Short-chain fatty acids in cecal contents of pregnant ex-germ-free mice given a fecal microbiota transplant, on standard chow

Germ-free female mice were colonized by fecal microbiota transplant and studied during gestation. In the wider study one group also received the probiotic Lactobacillus plantarum. This group is the control, fed standard chow only. Cecal contents were acidified, extracted into ether and measured by targeted gas chromatography–mass spectrometry for short-chain fatty acids, which gut bacteria produce by fermenting dietary fibre.

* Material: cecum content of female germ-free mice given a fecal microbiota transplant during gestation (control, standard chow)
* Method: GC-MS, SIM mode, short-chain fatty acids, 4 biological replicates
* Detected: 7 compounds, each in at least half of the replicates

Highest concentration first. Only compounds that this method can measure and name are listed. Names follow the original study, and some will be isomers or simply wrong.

1. Acetic acid
2. Propionic acid
3. Butyric acid
4. Valeric acid
5. Isobutyric acid
6. Isovaleric acid
7. Caproic acid; detected in 3 of 4

Acetic acid is the most abundant of the measured acids, followed by propionic and butyric acids at similar levels, as is typical for a fermenting rodent cecum. The branched-chain acids isobutyric and isovaleric acid, which come mainly from bacterial fermentation of amino acids, are minor components, as are valeric and caproic acids.